**AEBP1 – AE binding protein 1, Equus caballus [F7C2Y5]**

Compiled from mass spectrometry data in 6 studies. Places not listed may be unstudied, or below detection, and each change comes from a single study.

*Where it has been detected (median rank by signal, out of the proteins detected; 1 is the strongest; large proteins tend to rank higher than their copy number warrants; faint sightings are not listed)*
• superficial digital flexor tendon  rank 140 of 4600 (1 study)
• deep digital flexor tendon  rank 240 of 3900 (1 study)
• common digital extensor tendon  rank 350 of 3800 (1 study)
• synovial fluid  rank 300 of 670 (1 study)
• articular cartilage  rank 680 of 3000 (1 study)
• seminal plasma  rank 380 of 550 (1 study)
• right atrium  rank 2800 of 4800 (1 study)
• right ventricle  rank 3000 of 4600 (1 study)
• left atrium  rank 3000 of 4500 (1 study)

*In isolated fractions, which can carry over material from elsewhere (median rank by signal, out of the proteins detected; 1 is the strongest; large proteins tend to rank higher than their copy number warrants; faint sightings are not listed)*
• myofibroblasts, culture medium  rank 160 of 610 (1 study)

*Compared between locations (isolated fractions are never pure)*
• Equus caballus; deep digital flexor tendon vs common digital extensor tendon: 1.5-fold higher (n=19)
• Equus caballus; superficial digital flexor tendon vs common digital extensor tendon: 3-fold higher (n=19)